ISCA2 – Iron-sulfur cluster assembly 2 homolog, mitochondrial in Macaca mulatta

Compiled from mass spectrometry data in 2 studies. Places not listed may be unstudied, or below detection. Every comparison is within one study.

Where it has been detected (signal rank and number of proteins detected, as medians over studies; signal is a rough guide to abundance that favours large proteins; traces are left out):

  ovary — no. 600 of 4400 (1 study)
  adrenal gland — no. 1200 of 7100 (1 study)
  heart — no. 910 of 3300 (1 study)
  kidney — no. 1400 of 5900 (1 study)
  hippocampus — no. 1800 of 5800 (1 study)
  frontal pole — no. 1900 of 6000 (1 study)
  hypothalamus — no. 2000 of 6100 (1 study)
  supramarginal gyrus — no. 2300 of 6200 (1 study)
  liver — no. 2300 of 4900 (1 study)
  superior temporal gyrus — no. 2700 of 6000 (1 study)
  thyroid gland — no. 2600 of 5000 (1 study)

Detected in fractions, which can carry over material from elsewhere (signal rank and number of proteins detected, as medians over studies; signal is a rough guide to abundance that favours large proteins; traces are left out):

  prefrontal cortex, heat-stable fraction — no. 360 of 1200 (1 study)